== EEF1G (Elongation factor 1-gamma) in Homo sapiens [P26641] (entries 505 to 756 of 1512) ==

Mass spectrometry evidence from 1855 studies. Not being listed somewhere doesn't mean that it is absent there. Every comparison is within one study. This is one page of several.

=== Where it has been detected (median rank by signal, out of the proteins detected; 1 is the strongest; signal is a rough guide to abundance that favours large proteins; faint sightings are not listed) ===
• cortical organoids [rank 180 of 4800 (5 studies, 77 to 250)]
• pancreatic ductal adenocarcinoma xenograft (Homo sapiens with Mus musculus) [rank 130 of 2800 (1 study)]
• fibroblasts (Homo sapiens with Murine respirovirus) [rank 220 of 7300 (1 study)]
• NALM-6 cells [rank 230 of 8100 (1 study)]
• iPSC-derived astrocytes [rank 210 of 6800 (4 studies, 47 to 830)]
• medulloblastoma tumor [rank 230 of 8300 (1 study)]
• iPSC-derived neural cells [rank 230 of 8300 (1 study)]
• cultured adipocytes [rank 200 of 6000 (1 study)]
• hippocampal graft (Homo sapiens with Mus musculus) [rank 220 of 7600 (1 study)]
• trophectoderm stem cells [rank 140 of 3000 (1 study)]
• lung tumor [rank 180 of 4700 (5 studies, 100 to 200)]
• myotubes [rank 130 of 2500 (3 studies, 68 to 170)]
• H1688 cells [rank 120 of 2200 (1 study)]
• CuFi-5 cells [rank 160 of 3700 (1 study)]
• colorectal tumor [rank 170 of 4000 (5 studies, 30 to 390)]
• Huh7 cells (Homo sapiens with Poliovirus) [rank 110 of 1800 (1 study)]
• monocyte-derived mature dendritic cells (Homo sapiens with Human alphaherpesvirus 2) [rank 160 of 3900 (1 study)]
• medulloblastoma [rank 230 of 7700 (2 studies, 220 to 240)]
• hCMEC/D3 cells [rank 200 of 5500 (2 studies, 150 to 240)]
• MDA-MB-436 cells [rank 110 of 1600 (1 study)]
• iPSC-derived midbrain dopaminergic neurons [rank 220 of 6800 (2 studies, 100 to 330)]
• HMEC-1 cells [rank 150 of 3300 (1 study)]
• cardiac organoids [rank 190 of 5200 (2 studies, 130 to 250)]
• monocyte-derived mature dendritic cells (Homo sapiens with Human alphaherpesvirus 1) [rank 170 of 3900 (1 study)]
• SK-N-SH cells [rank 150 of 3300 (1 study)]
• germinal vesicle oocytes [rank 210 of 6000 (1 study)]
• SF188 cells [rank 140 of 2800 (1 study)]
• granulosa cells [rank 170 of 4000 (4 studies, 94 to 200)]
• cortical neurons [rank 120 of 2200 (1 study)]
• tumor interstitial fluid [rank 100 of 1400 (2 studies, 85 to 120)]
• SCC-25 cells [rank 150 of 3300 (1 study)]
• MCF10A cells [rank 160 of 3400 (11 studies, middle half 130 to 230)]
• H460 cells [rank 190 of 4800 (2 studies, 120 to 260)]
• WM-266-4 cells [rank 140 of 2500 (1 study)]
• oral squamous cell carcinoma [rank 180 of 4600 (1 study)]
• 3D bone model [rank 160 of 3300 (1 study)]
• neuroblastoma cells [rank 110 of 1600 (3 studies, 54 to 150)]
• HFE cells [rank 110 of 1700 (1 study)]
• pancreatic tumor epithelium [rank 160 of 3200 (1 study)]
• KYSE-270 cells [rank 260 of 8300 (1 study)]
• monocyte-derived mature dendritic cells [rank 180 of 3900 (1 study)]
• EBC-1 cells [rank 200 of 5000 (2 studies, 64 to 330)]
• macrophages [rank 170 of 3600 (2 studies, 110 to 230)]
• liver spheroids [rank 170 of 3700 (2 studies, 110 to 240)]
• mature monocyte-derived dendritic cells (Homo sapiens with human herpesvirus 2) [rank 180 of 3800 (1 study)]
• NT2 cells [rank 220 of 6100 (2 studies, 150 to 290)]
• rectal cancer [rank 180 of 4000 (1 study)]
• induced hepatocytes [rank 220 of 5900 (1 study)]
• AML blasts [rank 220 of 5800 (2 studies, 190 to 240)]
• pluripotent stem cell-derived neurons [rank 180 of 4100 (1 study)]
• SK-N-SH cells (Homo sapiens with West Nile virus) [rank 160 of 3200 (1 study)]
• glioblastoma stem cells [rank 160 of 2900 (2 studies, 48 to 260)]
• iPSC-derived podocytes [rank 170 of 3400 (1 study)]
• pancreatic neuroendocrine neoplasm [rank 240 of 7000 (1 study)]
• HK-2 cells [rank 200 of 4600 (2 studies, 35 to 370)]
• neural stem cell spheroids [rank 150 of 2600 (1 study)]
• brainstem organoids [rank 160 of 3000 (1 study)]
• NCI-H660 cells [rank 290 of 9500 (1 study)]
• ovarian carcinoma [rank 200 of 4400 (1 study)]
• gastric tumor stroma [rank 120 of 1500 (1 study)]
• colorectal adenoma [rank 220 of 5200 (2 studies, 130 to 300)]
• mature monocyte-derived dendritic cells [rank 180 of 3800 (1 study)]
• ARPE-19 cells [rank 240 of 6600 (2 studies, 210 to 280)]
• embryonic stem cells [rank 250 of 7100 (6 studies, 140 to 710)]
• SiHa cells [rank 120 of 1400 (1 study)]
• prostate tumor orthograft (Homo sapiens with Mus musculus) [rank 160 of 3000 (1 study)]
• peripheral blood mononuclear cells [rank 230 of 5900 (5 studies, 160 to 530)]
• epidermal keratinocytes [rank 160 of 2900 (3 studies, 110 to 320)]
• choroid plexus organoids [rank 240 of 6300 (1 study)]
• pancreatic stellate cells [rank 160 of 2600 (2 studies, 87 to 230)]
• olfactory mucosa [rank 180 of 3300 (1 study)]
• NLF cells [rank 180 of 3600 (1 study)]
• CD34+ hematopoietic stem/progenitor cells [rank 260 of 7000 (1 study)]
• pancreatic ductal adenocarcinoma cells [rank 120 of 1400 (1 study)]
• RMG-1 cells [rank 160 of 2500 (1 study)]
• A549 cells (Homo sapiens with Severe acute respiratory syndrome coronavirus 2) [rank 200 of 4100 (4 studies, 76 to 330)]
• mature monocyte-derived dendritic cells (Homo sapiens with human herpesvirus 1) [rank 190 of 3800 (1 study)]
• microglia [rank 270 of 7200 (1 study)]
• mesangial cells [rank 260 of 6800 (1 study)]
• HSB-2 cells [rank 180 of 3300 (1 study)]
• MD55A3 cells [rank 280 of 7700 (1 study)]
• C3A cells [rank 190 of 3400 (1 study)]
• Hs 578T cells [rank 240 of 5600 (2 studies, 160 to 320)]
• C1R cells [rank 150 of 2200 (1 study)]
• glioblastoma tumor [rank 180 of 3100 (1 study)]
• HLE-B3 cells [rank 220 of 4600 (1 study)]
• 1411H cells [rank 150 of 2100 (1 study)]
• articular chondrocytes [rank 200 of 4000 (2 studies, 150 to 260)]
• HFFF-TERT fibroblasts (Homo sapiens with human cytomegalovirus) [rank 250 of 5800 (1 study)]
• Huh7 cells (Homo sapiens with Dengue virus) [rank 140 of 1800 (1 study)]
• thyroid gland [rank 210 of 4000 (3 studies, 200 to 240)]
• breast tumor [rank 190 of 3200 (9 studies, middle half 130 to 230)]
• TEX cells [rank 270 of 6800 (1 study)]
• SNU-475 cells [rank 100 of 1000 (1 study)]
• CHME3 cells [rank 200 of 3800 (1 study)]
• astrocytes (Homo sapiens with Severe acute respiratory syndrome coronavirus 2) [rank 250 of 5600 (1 study)]
• cytotrophoblast progenitor cells [rank 180 of 2900 (1 study)]
• HFFF2 cells [rank 270 of 6700 (1 study)]
• CD8+ T cell clones [rank 180 of 2800 (1 study)]
• iPSC-derived retinal pigment epithelium [rank 290 of 7600 (1 study)]
• naive B cells [rank 190 of 3300 (2 studies, 180 to 200)]
• naive T cells [rank 250 of 5400 (1 study)]
• Hs68 cells [rank 110 of 1200 (1 study)]
• JJN-3 cells [rank 310 of 8400 (1 study)]
• renal proximal tubular epithelial cells (Homo sapiens with BK polyomavirus) [rank 290 of 7500 (1 study)]
• HepaRG cells [rank 160 of 2200 (3 studies, 140 to 250)]
• induced regulatory T cells [rank 200 of 3500 (1 study)]
• bone marrow leukemic blasts [rank 160 of 2200 (1 study)]
• cartilage chondrocytes [rank 190 of 3100 (1 study)]
• ReN-derived astrocytes [rank 160 of 2300 (1 study)]
• tumor [rank 270 of 6200 (1 study)]
• stratum corneum [rank 200 of 3500 (1 study)]
• melanoma [rank 290 of 7300 (3 studies, 35 to 380)]
• brown adipocytes [rank 190 of 3100 (1 study)]
• NBL-S cells [rank 220 of 3900 (1 study)]
• olfactory neuroepithelial cells [rank 190 of 2900 (1 study)]
• oocytes [rank 150 of 1900 (1 study)]
• esophageal epithelium [rank 170 of 2500 (1 study)]
• 3D intestinal model [rank 110 of 1100 (1 study)]
• skeletal muscle myotubes [rank 200 of 3400 (2 studies, 73 to 340)]
• terminal ileum [rank 140 of 1500 (1 study)]
• air-liquid interface bronchial epithelial cultures (Homo sapiens with Rhinovirus C) [rank 150 of 1900 (1 study)]
• monocytes [rank 190 of 2900 (4 studies, 140 to 220)]
• AC16 cells (Homo sapiens with Severe acute respiratory syndrome coronavirus 2) [rank 240 of 4400 (1 study)]
• teratoma [rank 210 of 3400 (1 study)]
• SK-BR-3 cells [rank 270 of 5600 (3 studies, 150 to 720)]
• 451Lu cells [rank 230 of 4000 (1 study)]
• synovial fibroblasts [rank 170 of 2200 (3 studies, 66 to 680)]
• SK-N-BE(2)-C cells [rank 250 of 4700 (1 study)]
• epidermis [rank 160 of 1900 (5 studies, 97 to 210)]
• ascending colon [rank 180 of 2300 (1 study)]
• jejunal enterocytes [rank 290 of 6200 (1 study)]
• QH cells [rank 220 of 3500 (1 study)]
• stem cell-derived islets [rank 250 of 4700 (1 study)]
• SNU-387 cells [rank 290 of 6300 (2 studies, 200 to 390)]
• esophagus [rank 200 of 2800 (6 studies, 110 to 320)]
• renal proximal tubular epithelial cells [rank 320 of 7500 (1 study)]
• pericytes (Homo sapiens with Human immunodeficiency virus 1 with Severe acute respiratory syndrome coronavirus 2) [rank 300 of 6500 (1 study)]
• monocyte-derived macrophages [rank 240 of 3900 (10 studies, middle half 210 to 290)]
• jejunal mucosa [rank 300 of 6400 (1 study)]
• honeycomb cyst airway [rank 230 of 3500 (1 study)]
• PeTa cells [rank 230 of 3700 (1 study)]
• N/TERT-1 keratinocytes [rank 320 of 6900 (1 study)]
• 3D intestinal model (Homo sapiens with Entamoeba histolytica) [rank 140 of 1200 (1 study)]
• A549-hACE2 cells (Homo sapiens with Severe acute respiratory syndrome coronavirus 2) [rank 320 of 6700 (1 study)]
• colon mucosa [rank 240 of 3700 (4 studies, 210 to 390)]
• memory T cells [rank 290 of 5500 (1 study)]
• circulating osteoprogenitor cells [rank 210 of 2900 (1 study)]
• skin tumor [rank 230 of 3500 (2 studies, 230 to 240)]
• endometrial stromal cells [rank 140 of 1300 (1 study)]
• hepatocyte-like cells [rank 230 of 3300 (1 study)]
• HGEK-16 gingival keratinocytes (Homo sapiens with Aggregatibacter actinomycetemcomitans) [rank 230 of 3300 (1 study)]
• HSMM-C3 cells [rank 260 of 4100 (1 study)]
• urothelial cells (Homo sapiens with BK polyomavirus) [rank 350 of 7500 (1 study)]
• mobilized peripheral blood CD34+ cells [rank 370 of 8300 (1 study)]
• testicular peritubular cells [rank 210 of 2600 (2 studies, 190 to 230)]
• glomeruli [rank 260 of 3800 (2 studies, 220 to 290)]
• pericytes (Homo sapiens with Severe acute respiratory syndrome coronavirus 2) [rank 340 of 6500 (1 study)]
• menstrual blood-derived mesenchymal stem cells [rank 150 of 1300 (1 study)]
• astrocytes (Homo sapiens with Human immunodeficiency virus 1 with Severe acute respiratory syndrome coronavirus 2) [rank 310 of 5600 (1 study)]
• A549-hACE2 cells [rank 340 of 6700 (1 study)]
• paraganglioma [rank 250 of 3500 (1 study)]
• decidua [rank 180 of 1900 (1 study)]
• endothelial cells [rank 220 of 2700 (2 studies, 170 to 270)]
• seminal plasma [rank 120 of 780 (1 study)]
• melanoma tumor [rank 220 of 2700 (1 study)]
• platelets [rank 240 of 3100 (7 studies, 150 to 1100)]
• urothelial cells [rank 370 of 7500 (1 study)]
• blastocyst [rank 330 of 5800 (1 study)]
• cardiac microtissue [rank 250 of 3300 (1 study)]
• brain [rank 300 of 4700 (5 studies, 170 to 520)]
• luminal progenitor cells [rank 330 of 5800 (1 study)]
• hepatocyte spheroids [rank 250 of 3200 (3 studies, 160 to 310)]
• neurons [rank 330 of 5800 (1 study)]
• CD4+ T cells [rank 310 of 5200 (4 studies, 200 to 730)]
• intermediate monocytes [rank 280 of 4100 (1 study)]
• embryoid bodies [rank 370 of 7200 (1 study)]
• HGEK-16 gingival keratinocytes (Homo sapiens with Aggregatibacter aphrophilus with Aggregatibacter actinomycetemcomitans) [rank 250 of 3300 (1 study)]
• KM12L4a cells [rank 330 of 5600 (1 study)]
• acute myeloid leukemia cells [rank 290 of 4300 (1 study)]
• HK-2 cells (Homo sapiens with Severe acute respiratory syndrome coronavirus 2) [rank 290 of 4300 (1 study)]
• iPSC-derived microglia [rank 300 of 4800 (4 studies, 180 to 480)]
• cervical squamous cell carcinoma cells [rank 350 of 6300 (1 study)]
• coronary artery endothelial cells [rank 280 of 3900 (4 studies, 120 to 530)]
• liver [rank 300 of 4700 (21 studies, middle half 260 to 400)]
• HGEK-16 gingival keratinocytes (Homo sapiens with Aggregatibacter aphrophilus) [rank 260 of 3300 (1 study)]
• CD4+CCR6+ T cells [rank 310 of 5000 (1 study)]
• reticulocytes [rank 150 of 1200 (1 study)]
• double-positive cells [rank 340 of 5800 (1 study)]
• bone marrow [rank 280 of 3800 (2 studies, 220 to 340)]
• iPSC-derived macrophages [rank 300 of 4500 (4 studies, 180 to 500)]
• chorionic villi [rank 150 of 1100 (2 studies, 120 to 190)]
• leukemic stem/progenitor cells [rank 400 of 7800 (1 study)]
• lung adenocarcinoma cells [rank 340 of 5600 (3 studies, 250 to 490)]
• iPSC-derived midbrain progenitor cells [rank 370 of 6700 (1 study)]
• chronic lymphocytic leukemia cells [rank 280 of 3800 (3 studies, 140 to 650)]
• OCI-Ly1 cells [rank 400 of 7900 (1 study)]
• intestinal organoid monolayers (Homo sapiens with microbial community) [rank 360 of 6300 (1 study)]
• SGBS preadipocytes [rank 230 of 2600 (1 study)]
• thymus [rank 250 of 3100 (1 study)]
• colon [rank 270 of 3500 (10 studies, middle half 210 to 300)]
• ABC-1 cells [rank 270 of 3300 (1 study)]
• kidney tubules [rank 330 of 5000 (1 study)]
• craniopharyngioma [rank 280 of 3600 (1 study)]
• intestinal organoids [rank 160 of 1200 (2 studies, 67 to 260)]
• RC-K8 cells [rank 420 of 7800 (1 study)]
• oral squamous cell carcinoma tissue [rank 200 of 1700 (1 study)]
• HBLAK cells [rank 230 of 2400 (1 study)]
• upper respiratory tract swabs (Homo sapiens with Severe acute respiratory syndrome coronavirus 2) [rank 160 of 1200 (1 study)]
• substantia nigra [rank 270 of 3200 (4 studies, 230 to 390)]
• gingiva [rank 180 of 1400 (1 study)]
• mammary epithelial and breast cancer cell lines [rank 310 of 4300 (1 study)]
• regulatory T cells [rank 270 of 3100 (1 study)]
• intervertebral disc (Homo sapiens with Mycobacterium tuberculosis) [rank 180 of 1400 (1 study)]
• nasal epithelium ALI culture (Homo sapiens with Severe acute respiratory syndrome coronavirus 2) [rank 320 of 4300 (1 study)]
• mature scar [rank 180 of 1400 (1 study)]
• differentiated SH-SY5Y cells [rank 180 of 1300 (1 study)]
• gingival epithelial cells [rank 170 of 1100 (1 study)]
• monocyte-derived dendritic cells [rank 230 of 2100 (1 study)]
• frontal lobe [rank 270 of 3000 (1 study)]
• subplate [rank 150 of 830 (1 study)]
• HFF cells infected with parasites (Toxoplasma gondii with Homo sapiens) [rank 320 of 4000 (1 study)]
• fibroblastic foci [rank 230 of 2000 (2 studies, 170 to 290)]
• spinal cord [rank 150 of 820 (1 study)]
• umbilical cord blood [rank 240 of 2200 (1 study)]
• testis [rank 320 of 3900 (2 studies, 290 to 350)]
• OCI cells [rank 280 of 2900 (1 study)]
• blood neutrophils [rank 300 of 3500 (10 studies, middle half 260 to 350)]
• retinal pigment epithelium [rank 440 of 7100 (1 study)]
• skin dermal-epidermal junction [rank 160 of 920 (1 study)]
• nasal epithelium ALI culture [rank 340 of 4300 (1 study)]
• conventional CD4+ T cells [rank 280 of 3000 (1 study)]
• nasal secretions [rank 190 of 1400 (1 study)]
• thoracic aorta [rank 430 of 6800 (1 study)]
• adrenal gland [rank 420 of 6300 (3 studies, 170 to 420)]
• cerebellar white matter [rank 160 of 890 (1 study)]
• CD8+ T cells [rank 260 of 2400 (4 studies, 200 to 290)]
• iPSC-derived skeletal muscle cells [rank 180 of 1200 (1 study)]
• retina [rank 340 of 4100 (2 studies, 210 to 470)]
• HGEK-16 gingival keratinocytes [rank 300 of 3100 (1 study)]
• nasal mucosa [rank 260 of 2400 (2 studies, 240 to 280)]
• cerebral cortex [rank 360 of 4600 (6 studies, 180 to 420)]
• adipocytes [rank 330 of 3700 (2 studies, 310 to 350)]
• entorhinal cortex [rank 370 of 4800 (1 study)]
• lung alveoli [rank 220 of 1700 (1 study)]
• aortic smooth muscle cells [rank 390 of 5300 (1 study)]
• perirhinal cortex [rank 380 of 4900 (1 study)]
• hepatocytes [rank 330 of 3500 (7 studies, 220 to 350)]
• peripheral blood leukocytes [rank 350 of 4100 (1 study)]
• CD3+ T cells [rank 310 of 3100 (1 study)]
• BeWo b30 cells [rank 350 of 4000 (1 study)]
• gingival crevicular fluid (Homo sapiens with microbial community) [rank 280 of 2500 (1 study)]